rpmE – Large ribosomal subunit protein bL31, Helicobacter pylori

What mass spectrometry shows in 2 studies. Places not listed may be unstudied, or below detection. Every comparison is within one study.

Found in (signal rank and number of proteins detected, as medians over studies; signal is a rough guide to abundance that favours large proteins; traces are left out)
  cultured cells	no. 240 of 1900 (2 studies, 76 to 400)

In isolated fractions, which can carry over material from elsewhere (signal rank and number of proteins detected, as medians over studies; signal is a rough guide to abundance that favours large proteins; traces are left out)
  cultured cells, shaving supernatant	no. 62 of 800 (1 study)

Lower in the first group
  trypsin shaving vs no trypsin, 20 min, unfixed cells, in shaving supernatant of live Helicobacter pylori strain J99 cells: 1.8x (n=4)
  trypsin shaving vs no trypsin, 30 min, unfixed cells, in shaving supernatant of live Helicobacter pylori strain J99 cells: 2.4x (n=4)
  trypsin shaving vs no trypsin, 30 min, PFA-fixed cells, in shaving supernatant of live Helicobacter pylori strain J99 cells: 1.8x (n=4)